Streptococcus pneumoniae D39 overexpressing the GNAT-family protein SPD_0839 compared with an empty-plasmid control: whole-cell proteome

SPD_0839 is a GNAT-family protein annotated as an acetyltransferase, yet in Streptococcus pneumoniae it acts as a lysine crotonyltransferase without changing acetylation levels: it transfers crotonyl groups from crotonyl-CoA onto lysines of many proteins, including the toxin pneumolysin. D39 cells overexpressing SPD_0839 from the shuttle plasmid p169 were compared with D39 carrying the empty plasmid. Whole-cell lysates were digested and measured without enrichment for modified peptides.

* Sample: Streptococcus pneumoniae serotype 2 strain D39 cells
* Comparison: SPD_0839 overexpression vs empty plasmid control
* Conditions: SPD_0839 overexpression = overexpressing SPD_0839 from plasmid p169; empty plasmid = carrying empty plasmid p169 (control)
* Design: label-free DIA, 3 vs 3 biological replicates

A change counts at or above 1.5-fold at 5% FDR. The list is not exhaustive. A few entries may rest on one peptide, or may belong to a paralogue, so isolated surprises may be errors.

Of 1314 proteins tested, 61 were higher and 69 lower in “SPD_0839 overexpression” than in “empty plasmid”.

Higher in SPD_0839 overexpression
* SPD_0451 – Type I restriction-modification system, S subunit, putative [A0A0H2ZMF4] | 34×, 3/3 agree
* SPD_0731 – DNA topology modulation protein FlaR, putative [A0A0H2ZP77] | 14×, 3/3 agree
* SPD_0839 – Acetyltransferase, GNAT family protein [A0A0H2ZP99] | 8.8×, 3/3 agree
* SPD_1718 – HTH LytTR-type domain-containing protein [A0A0H2ZNR0] | 8.6×, 3/3 agree
* SPD_0098 – Glycosyl transferase, group 2 family protein [A0A0H2ZQH2] | 8.5×, 3/3 agree
* SPD_0255 – Addiction module antitoxin, RelB/DinJ family protein, putative [A0A0H2ZQG1] | 6.9×, 3/3 agree
* SPD_0163 – HTH LytTR-type domain-containing protein [A0A0H2ZPD9] | 6×, 3/3 agree
* mtlA – PTS system, mannitol-specific IIBC components [A0A0H2ZNA3] | 5.5×, 3/3 agree
* pyrK – Dihydroorotate dehydrogenase B (NAD(+)), electron transfer subunit [A0A0H2ZMC4] | 3.6×, 3/3 agree
* pyrF – Orotidine 5'-phosphate decarboxylase [Q04LJ3] | 3.6×, 3/3 agree
* pyrR – Bifunctional protein PyrR [Q04K45] | 3.5×, 3/3 agree
* pyrDb – Dihydroorotate dehydrogenase [A0A0H2ZRF9] | 3.5×, 3/3 agree
* SPD_1294 – BS_ykrK family protein [A0A0H2ZPR7] | 3.5×, 3/3 agree
* mtlA2 – PTS system, mannitol-specific enzyme IIA [A0A0H2ZMM6] | 3.3×, 3/3 agree
* pyrE – Orotate phosphoribosyltransferase [Q04LJ2] | 3.2×, 3/3 agree
* SPD_0239 – Acetyltransferase, GNAT family protein [A0A0H2ZMG2] | 2.8×, 3/3 agree
* SPD_0466 – BlpT protein, fusion [A0A0H2ZND4] | 2.5×, 3/3 agree
* blpS – BlpS protein [A0A0H2ZP79] | 2.4×, 3/3 agree
* SPD_1848 – Uncharacterized protein [A0A0H2ZMD6] | 2.4×, 3/3 agree
* SPD_1151 – Chorismate mutase [A0A0H2ZPA2] | 2.3×, 3/3 agree
* SPD_0185 – Cardiolipin synthetase [A0A0H2ZPC3] | 2.3×, 3/3 agree
* pyrB – Aspartate carbamoyltransferase catalytic subunit [Q04K46] | 2.3×, 3/3 agree
* SPD_1793 – Universal stress protein [A0A0H2ZLK6] | 2.1×, 3/3 agree
* SPD_2053 – Uncharacterized protein [A0A0H2ZLW0] | 2×, 3/3 agree
* carA – Carbamoyl-phosphate synthase small chain [A0A0H2ZLH6] | 2×, 3/3 agree
* ribD – Riboflavin biosynthesis protein RibD [A0A0H2ZLX4] | 1.9×, 3/3 agree
* fucA – L-fuculose phosphate aldolase [A0A0H2ZQ74] | 1.9×, 3/3 agree
* uraA – Uracil-xanthine permease [A0A0H2ZMV8] | 1.9×, 3/3 agree
* carB – Carbamoyl phosphate synthase large chain [Q04K48] | 1.9×, 3/3 agree
* xylH – 4-oxalocrotonate tautomerase [A0A0H2ZMI4] | 1.8×, 3/3 agree
* dnaG – DNA primase [A0A0H2ZMA9] | 1.8×, 3/3 agree
* SPD_1717 – Membrane protein, putative [A0A0H2ZQ22] | 1.8×, 3/3 agree
* SPD_0074 – Phosphorylase, Pnp/Udp family protein, putative [A0A0H2ZP23] | 1.8×, 3/3 agree
* SPD_1291 – ArsC family protein [A0A0H2ZMR7] | 1.8×, 3/3 agree
* SPD_0039 – CoA-binding domain-containing protein [A0A0H2ZM19] | 1.8×, 3/3 agree
* SPD_0273 – Uncharacterized protein [A0A0H2ZN76] | 1.8×, 3/3 agree
* ctsR – Transcriptional regulator CtsR [A0A0H2ZPV6] | 1.8×, 3/3 agree
* trpD – Anthranilate phosphoribosyltransferase [Q04IY6] | 1.7×, 3/3 agree
* SPD_1984 – Hypersensitive-induced reaction protein 4 [A0A0H2ZQC2] | 1.7×, 3/3 agree
* orf3 – Uncharacterized protein SPD_2303 [O54519] | 1.7×, 3/3 agree
* recU – Holliday junction resolvase RecU [Q04M97] | 1.7×, 3/3 agree
* SPD_1190 – Atz/Trz family protein [A0A0H2ZLS2] | 1.7×, 3/3 agree
* ogt – Methylated-DNA--protein-cysteine methyltransferase [A0A0H2ZQ30] | 1.7×, 3/3 agree
* SPD_1991 – PTS system, IIB component [A0A0H2ZNS8] | 1.7×, 3/3 agree
* fer – Ferredoxin [A0A0H2ZNF8] | 1.7×, 3/3 agree
* SPD_0280 – Transcriptional regulator, putative [A0A0H2ZQ37] | 1.7×, 3/3 agree
* SPD_0061 – Phosphoribosylaminoimidazole carboxylase ATPase subunit [A0A0H2ZPP9] | 1.7×, 3/3 agree
* SPD_1293 – Acetyltransferase, GNAT family protein [A0A0H2ZLR0] | 1.7×, 3/3 agree
* SPD_1225 – HTH gntR-type domain-containing protein [A0A0H2ZML0] | 1.6×, 3/3 agree
* birA – Bifunctional ligase/repressor BirA [A0A0H2ZLU1] | 1.6×, 3/3 agree
* SPD_0286 – Glutathione peroxidase [A0A0H2ZQC6] | 1.6×, 3/3 agree
* truA – tRNA pseudouridine synthase A [Q04JF7] | 1.6×, 3/3 agree
* SPD_0507 – Endonuclease/exonuclease/phosphatase domain-containing protein [A0A0H2ZMS7] | 1.6×, 3/3 agree
* guaC – GMP reductase [Q04K71] | 1.6×, 3/3 agree
* SPD_0229 – Glycyl-radical enzyme activating protein family protein [A0A0H2ZRH1] | 1.6×, 3/3 agree
* nrdR – Transcriptional repressor NrdR [Q04J60] | 1.6×, 3/3 agree
* SPD_1082 – Antitoxin [A0A0H2ZRH8] | 1.5×, 3/3 agree
* SPD_1954 – MIP18 family-like domain-containing protein [A0A0H2ZP01] | 1.5×, 3/3 agree
* SPD_0718 – Uncharacterized protein [A0A0H2ZMN3] | 1.5×, 3/3 agree
* SPD_0818 – Transcriptional regulator, LysR family protein [A0A0H2ZM26] | 1.5×, 3/3 agree
* SPD_0173 – MccC family protein [A0A0H2ZQ27] | 1.5×, 3/3 agree

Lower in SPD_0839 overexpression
* SPD_1347 – Acetyltransferase, GNAT family protein [A0A0H2ZQ52] | 6.9×, 3/3 agree
* SPD_1874 – LysM domain protein [A0A0H2ZNC4] | 5.6×, 3/3 agree
* plsY – Glycerol-3-phosphate acyltransferase [Q04L63] | 5.3×, 3/3 agree
* galM – Aldose 1-epimerase [A0A0H2ZRU4] | 4.9×, 3/3 agree
* agaS – Sugar isomerase domain protein AgaS [A0A0H2ZMS8] | 4.5×, 3/3 agree
* SPD_0069 – PTS system, IIA component [A0A0H2ZP76] | 3.7×, 3/3 agree
* SPD_0066 – PTS system, IIB component [A0A0H2ZMS0] | 3.5×, 3/3 agree
* SPD_0068 – PTS system, IID component [A0A0H2ZKY1] | 3.4×, 3/3 agree
* SPD_0887 – Amino acid permease family protein [A0A0H2ZND5] | 3.3×, 3/3 agree
* SPD_0067 – PTS system, IIC component [A0A0H2ZLL4] | 3.3×, 3/3 agree
* cbpF – Choline binding protein F [A0A0H2ZND3] | 3.1×, 3/3 agree
* SPD_0076 – Potassium uptake protein, Trk family protein [A0A0H2ZPD0] | 3×, 3/3 agree
* bgaC – Beta-galactosidase 3 [A0A0H2ZQE5] | 3×, 3/3 agree
* comE – Response regulator [A0A0H2ZLR3] | 2.9×, 3/3 agree
* SPD_0335 – Cell wall surface anchor family protein [A0A0H2ZM17] | 2.9×, 3/3 agree
* vex3 – ABC transporter, transmembrane protein Vexp3 [A0A0H2ZLM9] | 2.6×, 3/3 agree
* trhO – tRNA uridine(34) hydroxylase [Q04MY5] | 2.6×, 3/3 agree
* SPD_0008 – Septum formation initiator, putative [A0A0H2ZNW1] | 2.3×, 3/3 agree
* SPD_1527 – Membrane protein, putative [A0A0H2ZQT3] | 2.3×, 3/3 agree
* SPD_0064 – Transcriptional regulator, GntR family protein [A0A0H2ZMA3] | 2.2×, 3/3 agree
* SPD_1970 – ROK family protein [A0A0H2ZPZ2] | 2×, 3/3 agree
* fabZ – 3-hydroxyacyl-[acyl-carrier-protein] dehydratase FabZ [Q04M51] | 2×, 3/3 agree
* pdp – Pyrimidine-nucleoside phosphorylase [A0A0H2ZPY7] | 2×, 3/3 agree
* macP – Penicillin-binding protein 2a activator MacP [A0A0H2ZNG3] | 2×, 3/3 agree
* SPD_1959 – PTS system, IIC component, putative [A0A0H2ZNZ7] | 1.9×, 3/3 agree
* SPD_1303 – UPF0291 protein SPD_1303 [Q04JM9] | 1.9×, 3/3 agree
* SPD_1769 – Membrane protein, putative [A0A0H2ZPQ3] | 1.9×, 3/3 agree
* SPD_0352 – DNA-binding response regulator [A0A0H2ZRR6] | 1.9×, 3/3 agree
* SPD_1119 – 3-isopropylmalate dehydrogenase [A0A0H2ZN57] | 1.9×, 3/3 agree
* strH – Beta-N-acetylhexosaminidase [A0A0H2ZQY4] | 1.9×, 3/3 agree
* SPD_1350 – Cystathionine gamma-synthase [A0A0H2ZMG8] | 1.8×, 3/3 agree
* rpmG – Large ribosomal subunit protein bL33 [Q04I36] | 1.8×, 3/3 agree
* SPD_1727 – Uncharacterized protein [A0A0H2ZPU1] | 1.8×, 3/3 agree
* accA – Acetyl-coenzyme A carboxylase carboxyl transferase subunit alpha [Q04M48] | 1.8×, 3/3 agree
* SPD_0174 – Membrnae protein, putative [A0A0H2ZPN0] | 1.8×, 3/3 agree
* SPD_1128 – Polysaccharide biosynthesis protein, putative [A0A0H2ZNA7] | 1.8×, 3/3 agree
* fabD – Malonyl CoA-acyl carrier protein transacylase [A0A0H2ZQZ1] | 1.8×, 3/3 agree
* accD – Acetyl-coenzyme A carboxylase carboxyl transferase subunit beta [A0A0H2ZMQ2] | 1.8×, 3/3 agree
* SPD_1608 – ABC transporter ATP-binding protein [A0A0H2ZP31] | 1.8×, 3/3 agree
* SPD_1169 – Oligopeptide ABC transporter, permease protein [A0A0H2ZP07] | 1.8×, 3/3 agree
* treC – Alpha,alpha-phosphotrehalase [A0A0H2ZM66] | 1.8×, 3/3 agree
* rpmE2 – Large ribosomal subunit protein bL31B [Q04K26] | 1.8×, 3/3 agree
* accC – Acetyl-CoA carboxylase, biotin carboxylase [A0A0H2ZNI3] | 1.7×, 3/3 agree
* SPD_1969 – Glycosyl hydrolase-related protein [A0A0H2ZNK8] | 1.7×, 3/3 agree
* SPD_1591 – CsbD-like domain-containing protein [A0A0H2ZMH3] | 1.7×, 3/3 agree
* cps2C – Chain length determinant protein/polysaccharide export protein, MPA1 family protein [Q9ZII7] | 1.7×, 3/3 agree
* rpsU – Small ribosomal subunit protein bS21 [Q04JT6] | 1.7×, 3/3 agree
* fabF – 3-oxoacyl-[acyl-carrier-protein] synthase 2 [A0A0H2ZMK1] | 1.7×, 3/3 agree
* fabK – Trans-2-enoyl-ACP reductase II [A0A0H2ZNM6] | 1.7×, 3/3 agree
* accB – Acetyl-CoA carboxylase, biotin carboxyl carrier protein [A0A0H2ZN18] | 1.7×, 3/3 agree
* fabG – 3-oxoacyl-(Acyl-carrier-protein) reductase [A0A0H2ZMC0] | 1.7×, 3/3 agree
* ply – Pneumolysin [Q04IN8] | 1.6×, 3/3 agree
* rpmB – Large ribosomal subunit protein bL28 [Q04M37] | 1.6×, 3/3 agree
* SPD_0376 – Uncharacterized protein [A0A0H2ZNM8] | 1.6×, 3/3 agree
* rpmA – Large ribosomal subunit protein bL27 [Q04KI2] | 1.6×, 3/3 agree
* rpmC – Large ribosomal subunit protein uL29 [Q04MM8] | 1.6×, 3/3 agree
* SPD_1426 – Membrane protein, putative [A0A0H2ZNB1] | 1.6×, 3/3 agree
* rpmI – Large ribosomal subunit protein bL35 [Q04KW8] | 1.6×, 3/3 agree
* rpmD – Large ribosomal subunit protein uL30 [Q04ML8] | 1.6×, 3/3 agree
* galT-2 – Galactose-1-phosphate uridylyltransferase [A0A0H2ZRT4] | 1.6×, 3/3 agree
* SPD_0094 – DUF4097 domain-containing protein [A0A0H2ZLW1] | 1.6×, 3/3 agree
* SPD_1728 – Uncharacterized protein [A0A0H2ZMJ2] | 1.6×, 3/3 agree
* SPD_1429 – LysM domain-containing protein [A0A0H2ZPH5] | 1.6×, 3/3 agree
* cps2H – Cps2H [Q9ZII1] | 1.5×, 3/3 agree
* SPD_2016 – tRNA-dihydrouridine synthase [A0A0H2ZPX5] | 1.5×, 3/3 agree
* SPD_1095 – N-acetyltransferase domain-containing protein [A0A0H2ZRL2] | 1.5×, 3/3 agree
* rpoZ – DNA-directed RNA polymerase subunit omega [Q04J38] | 1.5×, 3/3 agree
* rpsP – Small ribosomal subunit protein bS16 [Q04LD0] | 1.5×, 3/3 agree
* pgsA – CDP-diacylglycerol--glycerol-3-phosphate 3-phosphatidyltransferase [A0A0H2ZR10] | 1.5×, 3/3 agree

SPD_0839 itself is raised about ninefold. Several pyrimidine biosynthesis enzymes (pyrB, pyrE, pyrF, pyrK, pyrDb, carA, carB) and the PyrR regulator rise together, while fatty acid and phospholipid synthesis enzymes (fabZ, fabD, plsY, pgsA) and a mannose-family PTS transporter (SPD_0066–0069) fall. The largest increase is in a type I restriction-modification specificity subunit whose gene switches between variants by DNA inversion in D39, so that change and some others may reflect differences between the individual transformant clones rather than SPD_0839 activity.